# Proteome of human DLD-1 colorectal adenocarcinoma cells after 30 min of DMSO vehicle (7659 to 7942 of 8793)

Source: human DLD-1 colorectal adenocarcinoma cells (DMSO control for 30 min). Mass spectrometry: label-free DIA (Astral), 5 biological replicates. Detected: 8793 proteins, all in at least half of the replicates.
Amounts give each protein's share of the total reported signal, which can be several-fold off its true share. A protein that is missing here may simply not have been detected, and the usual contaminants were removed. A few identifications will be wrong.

| rank | gene name | amount (ppm) | found in |
| --- | --- | --- | --- |
| 7659 | EDEM2 | 1.7 | 5/5 |
| 7660 | ZNF696 | 1.7 | 5/5 |
| 7661 | NAA40 | 1.7 | 5/5 |
| 7662 | MYSM1 | 1.7 | 5/5 |
| 7663 | ZBTB33 | 1.7 | 5/5 |
| 7664 | LDB1 | 1.6 | 5/5 |
| 7665 | ALPP | 1.6 | 5/5 |
| 7666 | ZBTB14 | 1.6 | 5/5 |
| 7667 | SNRK | 1.6 | 5/5 |
| 7668 | ZNF594 | 1.6 | 4/5 |
| 7669 | PDE8A | 1.6 | 5/5 |
| 7670 | SLC16A10 | 1.6 | 5/5 |
| 7671 | CNNM2 | 1.6 | 5/5 |
| 7672 | PRR11 | 1.6 | 5/5 |
| 7673 | RIN3 | 1.6 | 5/5 |
| 7674 | ZCCHC10 | 1.6 | 5/5 |
| 7675 | PRIMPOL | 1.6 | 5/5 |
| 7676 | PHLPP2 | 1.6 | 5/5 |
| 7677 | THAP1 | 1.6 | 5/5 |
| 7678 | CCNYL1 | 1.6 | 5/5 |
| 7679 | GAREM1 | 1.6 | 5/5 |
| 7680 | ANGEL2 | 1.6 | 5/5 |
| 7681 | HEG1 | 1.6 | 5/5 |
| 7682 | C2CD2 | 1.6 | 5/5 |
| 7683 | RGS19 | 1.6 | 5/5 |
| 7684 | POLK | 1.6 | 5/5 |
| 7685 | FBXW9 | 1.6 | 5/5 |
| 7686 | STXBP4 | 1.6 | 5/5 |
| 7687 | HERPUD2 | 1.6 | 5/5 |
| 7688 | ASXL2 | 1.6 | 5/5 |
| 7689 | LRP12 | 1.6 | 5/5 |
| 7690 | SMTN | 1.6 | 5/5 |
| 7691 | ATL1 | 1.6 | 5/5 |
| 7692 | ASAP3 | 1.6 | 5/5 |
| 7693 | OTUB2 | 1.6 | 3/5 |
| 7694 | TMCC1 | 1.6 | 5/5 |
| 7695 | DDX60L | 1.6 | 3/5 |
| 7696 | TEPSIN | 1.6 | 5/5 |
| 7697 | MOSPD1 | 1.6 | 4/5 |
| 7698 | TMEM104 | 1.6 | 3/5 |
| 7699 | CES2 | 1.6 | 5/5 |
| 7700 | CENPO | 1.6 | 5/5 |
| 7701 | IL17RA | 1.6 | 5/5 |
| 7702 | HMBOX1 | 1.6 | 5/5 |
| 7703 | ZNF317 | 1.6 | 5/5 |
| 7704 | PPDPF | 1.6 | 5/5 |
| 7705 | DDX60 | 1.6 | 4/5 |
| 7706 | TATDN2 | 1.6 | 5/5 |
| 7707 | CDC25B | 1.6 | 5/5 |
| 7708 | CIBAR1 | 1.6 | 3/5 |
| 7709 | BRWD1 | 1.6 | 5/5 |
| 7710 | POLM | 1.6 | 5/5 |
| 7711 | PRKCH | 1.6 | 4/5 |
| 7712 | RAB40C | 1.6 | 5/5 |
| 7713 | SENP2 | 1.6 | 5/5 |
| 7714 | ZNF385A | 1.5 | 5/5 |
| 7715 | FBRSL1 | 1.5 | 5/5 |
| 7716 | HYCC1 | 1.5 | 4/5 |
| 7717 | SNAPC3 | 1.5 | 5/5 |
| 7718 | MAP3K6 | 1.5 | 5/5 |
| 7719 | CLK4 | 1.5 | 5/5 |
| 7720 | CEP152 | 1.5 | 5/5 |
| 7721 | C6orf136 | 1.5 | 5/5 |
| 7722 | INPP5E | 1.5 | 4/5 |
| 7723 | TPST2 | 1.5 | 5/5 |
| 7724 | CHST3 | 1.5 | 5/5 |
| 7725 | DRAM2 | 1.5 | 5/5 |
| 7726 | DPY19L4 | 1.5 | 5/5 |
| 7727 | BCORL1 | 1.5 | 5/5 |
| 7728 | SLC35C1 | 1.5 | 5/5 |
| 7729 | PWWP3A | 1.5 | 5/5 |
| 7730 | TAF1B | 1.5 | 5/5 |
| 7731 | ZC3H12A | 1.5 | 5/5 |
| 7732 | RUNDC1 | 1.5 | 5/5 |
| 7733 | TMEM50A | 1.5 | 5/5 |
| 7734 | DOP1A | 1.5 | 5/5 |
| 7735 | UBXN2B | 1.5 | 5/5 |
| 7736 | DPH7 | 1.5 | 5/5 |
| 7737 | FZD7 | 1.5 | 5/5 |
| 7738 | SP110 | 1.5 | 5/5 |
| 7739 | RAB3A | 1.5 | 5/5 |
| 7740 | VCF1 | 1.5 | 5/5 |
| 7741 | PAN2 | 1.5 | 5/5 |
| 7742 | ZNF516 | 1.5 | 5/5 |
| 7743 | AMD1 | 1.5 | 5/5 |
| 7744 | KDM8 | 1.5 | 5/5 |
| 7745 | CTDNEP1 | 1.5 | 5/5 |
| 7746 | TPGS1 | 1.5 | 5/5 |
| 7747 | MMAA | 1.5 | 5/5 |
| 7748 | SLC25A51 | 1.5 | 5/5 |
| 7749 | FNIP1 | 1.5 | 5/5 |
| 7750 | FAM221A | 1.5 | 5/5 |
| 7751 | CHST12 | 1.5 | 5/5 |
| 7752 | RNF11 | 1.5 | 5/5 |
| 7753 | COQ4 | 1.5 | 5/5 |
| 7754 | ARR3 | 1.5 | 3/5 |
| 7755 | ZNF184 | 1.5 | 5/5 |
| 7756 | SMUG1 | 1.5 | 5/5 |
| 7757 | UBE2Q2 | 1.5 | 4/5 |
| 7758 | CASP8AP2 | 1.5 | 5/5 |
| 7759 | ZDHHC7 | 1.5 | 4/5 |
| 7760 | AGGF1 | 1.5 | 5/5 |
| 7761 | TRIB3 | 1.5 | 5/5 |
| 7762 | JMJD7 | 1.5 | 5/5 |
| 7763 | MICB | 1.5 | 5/5 |
| 7764 | DPY19L3 | 1.5 | 5/5 |
| 7765 | RPGR | 1.5 | 5/5 |
| 7766 | GPATCH2L | 1.5 | 5/5 |
| 7767 | LRIG2 | 1.5 | 5/5 |
| 7768 | ADAT1 | 1.5 | 5/5 |
| 7769 | SDS | 1.5 | 5/5 |
| 7770 | IFT80 | 1.5 | 5/5 |
| 7771 | ICE1 | 1.5 | 5/5 |
| 7772 | C16orf87 | 1.5 | 5/5 |
| 7773 | ASNSD1 | 1.5 | 5/5 |
| 7774 | TAFAZZIN | 1.5 | 5/5 |
| 7775 | FAM118A | 1.5 | 5/5 |
| 7776 | ABHD4 | 1.5 | 5/5 |
| 7777 | DMD | 1.5 | 5/5 |
| 7778 | PLD2 | 1.5 | 5/5 |
| 7779 | TNFAIP8L1 | 1.5 | 5/5 |
| 7780 | INO80E | 1.4 | 5/5 |
| 7781 | ZNF652 | 1.4 | 5/5 |
| 7782 | POC1A | 1.4 | 5/5 |
| 7783 | GRAMD2B | 1.4 | 5/5 |
| 7784 | TMEM39B | 1.4 | 4/5 |
| 7785 | PCDH7 | 1.4 | 5/5 |
| 7786 | KICS2 | 1.4 | 5/5 |
| 7787 | GNB5 | 1.4 | 5/5 |
| 7788 | ZNF770 | 1.4 | 5/5 |
| 7789 | ARMC5 | 1.4 | 5/5 |
| 7790 | TMEM98 | 1.4 | 4/5 |
| 7791 | FAM117A | 1.4 | 5/5 |
| 7792 | CEP128 | 1.4 | 5/5 |
| 7793 | MERTK | 1.4 | 5/5 |
| 7794 | CDKN3 | 1.4 | 5/5 |
| 7795 | SSBP3 | 1.4 | 5/5 |
| 7796 | ITPR1 | 1.4 | 5/5 |
| 7797 | AP5B1 | 1.4 | 5/5 |
| 7798 | N4BP2L2 | 1.4 | 5/5 |
| 7799 | PRELID3B | 1.4 | 5/5 |
| 7800 | GTF2H2C | 1.4 | 5/5 |
| 7801 | TATDN3 | 1.4 | 5/5 |
| 7802 | MPP2 | 1.4 | 5/5 |
| 7803 | SFMBT1 | 1.4 | 5/5 |
| 7804 | ADCY3 | 1.4 | 5/5 |
| 7805 | LIMK1 | 1.4 | 5/5 |
| 7806 | TEP1 | 1.4 | 5/5 |
| 7807 | USP18 | 1.4 | 5/5 |
| 7808 | METTL6 | 1.4 | 5/5 |
| 7809 | CEP290 | 1.4 | 5/5 |
| 7810 | SERPINA10 | 1.4 | 5/5 |
| 7811 | CLCN6 | 1.4 | 5/5 |
| 7812 | SAT2 | 1.4 | 5/5 |
| 7813 | MYBL2 | 1.4 | 5/5 |
| 7814 | MTMR4 | 1.4 | 5/5 |
| 7815 | BEND7 | 1.4 | 5/5 |
| 7816 | ULK1 | 1.4 | 5/5 |
| 7817 | MAF1 | 1.4 | 5/5 |
| 7818 | AXIN2 | 1.4 | 5/5 |
| 7819 | FBXO46 | 1.4 | 5/5 |
| 7820 | THAP11 | 1.4 | 5/5 |
| 7821 | DLC1 | 1.4 | 4/5 |
| 7822 | RCBTB1 | 1.4 | 5/5 |
| 7823 | RGP1 | 1.4 | 5/5 |
| 7824 | ZNF91 | 1.4 | 5/5 |
| 7825 | SH3RF1 | 1.4 | 5/5 |
| 7826 | AMN1 | 1.4 | 5/5 |
| 7827 | MATN2 | 1.4 | 5/5 |
| 7828 | LMF1 | 1.4 | 5/5 |
| 7829 | CEP95 | 1.4 | 5/5 |
| 7830 | MYO9A | 1.4 | 5/5 |
| 7831 | ZFAND2B | 1.4 | 5/5 |
| 7832 | DXO | 1.4 | 5/5 |
| 7833 | GNPTAB | 1.4 | 5/5 |
| 7834 | MTSS2 | 1.4 | 5/5 |
| 7835 | DGKA | 1.4 | 5/5 |
| 7836 | CRTC3 | 1.3 | 5/5 |
| 7837 | ZSCAN25 | 1.3 | 4/5 |
| 7838 | ZNF250 | 1.3 | 5/5 |
| 7839 | ZNF282 | 1.3 | 5/5 |
| 7840 | PEX26 | 1.3 | 5/5 |
| 7841 | XRCC3 | 1.3 | 5/5 |
| 7842 | CHAC1 | 1.3 | 5/5 |
| 7843 | CDCA7 | 1.3 | 5/5 |
| 7844 | TAB3 | 1.3 | 5/5 |
| 7845 | NRP2 | 1.3 | 5/5 |
| 7846 | TRIM37 | 1.3 | 5/5 |
| 7847 | CYREN | 1.3 | 5/5 |
| 7848 | DOCK11 | 1.3 | 5/5 |
| 7849 | DNAJC15 | 1.3 | 5/5 |
| 7850 | CNST | 1.3 | 5/5 |
| 7851 | BRCA2 | 1.3 | 5/5 |
| 7852 | IFT70B | 1.3 | 5/5 |
| 7853 | BTBD8 | 1.3 | 5/5 |
| 7854 | MCPH1 | 1.3 | 3/5 |
| 7855 | CDIN1 | 1.3 | 5/5 |
| 7856 | ABCD1 | 1.3 | 5/5 |
| 7857 | ABCD4 | 1.3 | 5/5 |
| 7858 | TGFB2 | 1.3 | 3/5 |
| 7859 | UBASH3A | 1.3 | 5/5 |
| 7860 | LGR4 | 1.3 | 5/5 |
| 7861 | RC3H2 | 1.3 | 5/5 |
| 7862 | ZNF263 | 1.3 | 5/5 |
| 7863 | SAMD8 | 1.3 | 5/5 |
| 7864 | MAP2K5 | 1.3 | 5/5 |
| 7865 | PRR3 | 1.3 | 5/5 |
| 7866 | RGN | 1.3 | 5/5 |
| 7867 | GDPD1 | 1.3 | 5/5 |
| 7868 | C2CD3 | 1.3 | 5/5 |
| 7869 | ZNF628 | 1.3 | 4/5 |
| 7870 | TMEM134 | 1.3 | 5/5 |
| 7871 | TCEANC2 | 1.3 | 5/5 |
| 7872 | ID1 | 1.3 | 5/5 |
| 7873 | TMEM141 | 1.3 | 5/5 |
| 7874 | DMTN | 1.3 | 5/5 |
| 7875 | C8orf76 | 1.3 | 5/5 |
| 7876 | EML1 | 1.3 | 5/5 |
| 7877 | SLC35B3 | 1.3 | 5/5 |
| 7878 | PMM1 | 1.3 | 5/5 |
| 7879 | SETDB2 | 1.3 | 5/5 |
| 7880 | SREBF1 | 1.3 | 5/5 |
| 7881 | MPV17L2 | 1.3 | 4/5 |
| 7882 | R3HCC1L | 1.3 | 5/5 |
| 7883 | OXNAD1 | 1.3 | 5/5 |
| 7884 | PIGQ | 1.3 | 5/5 |
| 7885 | RLIM | 1.3 | 5/5 |
| 7886 | RAPGEF2 | 1.3 | 4/5 |
| 7887 | ZNF581 | 1.3 | 4/5 |
| 7888 | ACAD10 | 1.3 | 5/5 |
| 7889 | GEN1 | 1.3 | 5/5 |
| 7890 | WIPF3 | 1.3 | 5/5 |
| 7891 | DESI2 | 1.3 | 4/5 |
| 7892 | SENP8 | 1.3 | 5/5 |
| 7893 | NIPSNAP3B | 1.3 | 4/5 |
| 7894 | PTK2B | 1.3 | 3/5 |
| 7895 | UTY | 1.3 | 5/5 |
| 7896 | CHD9 | 1.3 | 5/5 |
| 7897 | ZNF526 | 1.3 | 5/5 |
| 7898 | ZFP90 | 1.3 | 5/5 |
| 7899 | ZNF239 | 1.3 | 5/5 |
| 7900 | MFSD4B | 1.2 | 5/5 |
| 7901 | CBLC | 1.2 | 5/5 |
| 7902 | NMNAT3 | 1.2 | 5/5 |
| 7903 | SLC49A4 | 1.2 | 5/5 |
| 7904 | KLF13 | 1.2 | 5/5 |
| 7905 | DIP2C | 1.2 | 5/5 |
| 7906 | KMT2E | 1.2 | 5/5 |
| 7907 | HEATR5B | 1.2 | 4/5 |
| 7908 | CCDC149 | 1.2 | 4/5 |
| 7909 | TIGD5 | 1.2 | 5/5 |
| 7910 | DYNC2LI1 | 1.2 | 5/5 |
| 7911 | MCOLN1 | 1.2 | 5/5 |
| 7912 | CNPY4 | 1.2 | 5/5 |
| 7913 | SCNN1A | 1.2 | 5/5 |
| 7914 | PCGF3 | 1.2 | 4/5 |
| 7915 | TCEAL8 | 1.2 | 4/5 |
| 7916 | TNS4 | 1.2 | 5/5 |
| 7917 | ITGB1BP1 | 1.2 | 5/5 |
| 7918 | MON1A | 1.2 | 5/5 |
| 7919 | ZBTB24 | 1.2 | 5/5 |
| 7920 | POLI | 1.2 | 5/5 |
| 7921 | FAM171A1 | 1.2 | 5/5 |
| 7922 | LHFPL2 | 1.2 | 4/5 |
| 7923 | CORO2A | 1.2 | 5/5 |
| 7924 | AKIP1 | 1.2 | 5/5 |
| 7925 | STYX | 1.2 | 5/5 |
| 7926 | CCDC71L | 1.2 | 5/5 |
| 7927 | FUT4 | 1.2 | 5/5 |
| 7928 | PITPNC1 | 1.2 | 4/5 |
| 7929 | TAPBPL | 1.2 | 5/5 |
| 7930 | VPS13B | 1.2 | 5/5 |
| 7931 | MYC | 1.2 | 5/5 |
| 7932 | NAPB | 1.2 | 5/5 |
| 7933 | ARMC7 | 1.2 | 5/5 |
| 7934 | LRP5 | 1.2 | 5/5 |
| 7935 | FBXL19 | 1.2 | 5/5 |
| 7936 | TUBG2 | 1.2 | 5/5 |
| 7937 | CARD10 | 1.2 | 5/5 |
| 7938 | VWDE | 1.2 | 5/5 |
| 7939 | MKNK2 | 1.2 | 5/5 |
| 7940 | MINDY1 | 1.2 | 4/5 |
| 7941 | E2F8 | 1.2 | 5/5 |
| 7942 | MCL1 | 1.2 | 5/5 |